## Exostosin-like 3 (Extl3), Mus musculus

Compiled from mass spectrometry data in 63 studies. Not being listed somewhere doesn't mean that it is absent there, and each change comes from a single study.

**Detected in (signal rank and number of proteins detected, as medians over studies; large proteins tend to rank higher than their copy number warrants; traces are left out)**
  cardiac outflow tract; #1000 of 6200 (1 study)
  primary neurons; #1400 of 9200 (1 study)
  gonadal white adipocytes; #2400 of 7600 (1 study)
  fibroblasts; #3000 of 7900 (1 study)
  pancreas; #2900 of 7400 (2 studies, 2500 to 3300)
  glomeruli; #3700 of 9700 (1 study)
  astrocytes; #3100 of 6800 (2 studies, 2900 to 3400)
  B cells; #3400 of 7500 (1 study)
  forebrain; #3500 of 7600 (1 study)
  brain endothelial cells; #3200 of 6400 (2 studies, 2400 to 4100)
  bone marrow-derived macrophages; #3200 of 6100 (1 study)
  subcutaneous adipose tissue; #3800 of 8700 (1 study)
  dorsal root ganglion; #3900 of 8800 (2 studies, 2800 to 5100)
  embryo head; #3600 of 7400 (1 study)
  cerebral cortex; #3700 of 7500 (2 studies, 3600 to 3700)
  podocytes; #3600 of 7400 (1 study)
  liver; #3800 of 8000 (2 studies, 950 to 6600)
  microglia; #3700 of 6700 (6 studies, 3200 to 5100)
  visceral adipose tissue; #4200 of 8700 (1 study)
  cortical neurons; #3700 of 6500 (4 studies, 2400 to 4400)
  forebrain excitatory neurons; #3100 of 4700 (1 study)
  epididymal white adipose tissue; #3800 of 6700 (2 studies, 2700 to 4900)
  cortical neurons (Mus musculus with West Nile virus); #3300 of 4800 (1 study)
  spinal cord macrophages; #4500 of 8400 (1 study)
  spinal cord; #4200 of 6900 (1 study)
  embryonic fibroblasts; #4800 of 8500 (4 studies, 4700 to 6100)
  CD8+ T cells; #4500 of 7700 (1 study)
  lymph node T cells; #4600 of 7000 (1 study)
  cultured microglia; #4600 of 7000 (1 study)
  MIN6 cells; #5100 of 8300 (1 study)
  C2C12 cells; #4800 of 7200 (1 study)
  lung; #5600 of 9700 (1 study)
  brown adipose tissue; #5200 of 7900 (1 study)
  Th2 cells; #5000 of 7200 (2 studies, 4900 to 5100)
  somites; #5200 of 7500 (1 study)
  ovary; #5400 of 7900 (1 study)
  kidney; #5900 of 9200 (2 studies, 5100 to 6700)
  thalamus; #6000 of 8800 (1 study)

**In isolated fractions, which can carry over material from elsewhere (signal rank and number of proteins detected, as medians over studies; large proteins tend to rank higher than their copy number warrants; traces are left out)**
  adipocytes, extracellular vesicles; #520 of 1800 (1 study)

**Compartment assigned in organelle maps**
  endoplasmic reticulum and golgi apparatus; E14TG2a cells

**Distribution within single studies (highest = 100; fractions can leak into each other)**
  dorsal root ganglion 100
  fractions of 4T1 cells: motile vesicles 100, 2800 g pellet 54, blebbisomes 16, small extracellular vesicles 13, down to large extracellular vesicles 13

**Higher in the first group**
  Compound 27 Elovl1 inhibitor (7 days) vs vehicle [membrane fraction of bone marrow cells from INR leukemic mice co-cultured with bone marrow endothelial cells]: 2.5× (n=3)
  CD3/CD28 activation for 24 h vs non-stimulated, empty vector [primary CD4+ T cells from mice transduced with an empty vector]: 1.8× (n=4)
  CD3/CD28 activation for 48 h vs non-stimulated, empty vector [primary CD4+ T cells from mice transduced with an empty vector]: 2.1× (n=4)
  CD3/CD28 stimulation for 48 h vs not stimulated, Foxk1 knockout [CD8+ T cells from wild-type mice]: 1.6× (n=4)
  hepatocyte Tsc1 knockout with RagA GTP vs wild type [livers of adult female mice after 24 h fasting]: 1.4× (n=4)
  day 21 vs day 7 of osteogenic differentiation [matrix vesicles isolated from extracellular matrix of MC3T3-E1 mouse osteoblast cultures]: 2.5× (n=3)

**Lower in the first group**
  TLR9 ligand added vs none, in wild-type B cells stimulated with anti-IgM and anti-CD40 [splenic CD23+ B cells from mice, purified and stimulated in vitro]: 2.1× (n=4)
  TLR9 ligand added vs none, in Rock1 knockout B cells stimulated with anti-IgM and anti-CD40 [splenic CD23+ B cells from mice, purified and stimulated in vitro]: 2.4× (n=4)
  4 weeks vs 1 week of age [brain of C57BL/6J mice]: 1.9× (n=9)
  day 3 vs day 0 of reprogramming, CYLD-deficient [mouse embryonic fibroblasts and early iPSC colonies during reprogramming with Yamanaka factors]: 1.5× (n=3)
  medium from Atg7 knockout adipocytes vs medium from wild type adipocytes, both on high-fat diet [medium conditioned for 24 h by gonadal white adipose tissue adipocytes from high-fat-diet-fed mice]: 1.8× (n=4)
  450 mOsm/l medium vs 350 mOsm/l control, both at 37 °C [quiescent primary lung fibroblasts from mice, grown to confluence in culture]: 1.5× (n=2)

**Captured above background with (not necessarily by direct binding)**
  poly-dG pull-down vs poly-dA pull-down [biotin-poly-dG (15-mer) pull-downs from brain lysate of 16-week-old C57BL/6J mice vs biotin-poly-dA (15-mer) pull-downs from brain lysate of 16-week-old C57BL/6J mice]: quantified only in poly-dG (n=2)

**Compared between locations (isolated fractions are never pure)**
  MoVes vs small EVs [extracellular vesicles from mouse 4T1 breast cancer cells]: 8.7× higher (n=3)
  MoVes vs large EVs [extracellular vesicles from mouse 4T1 breast cancer cells]: 6.8× higher (n=3)
  isolated brain endothelial cells vs full brain tissue [Mus musculus]: 6.9× higher (n=4)
  dorsal spinal cord vs dorsal root ganglia [Mus musculus]: quantified only in DRG (n=6)
  exosomes vs parental cell lysate [Mus musculus T-cell blasts]: quantified only in CD4 exosomes (n=3)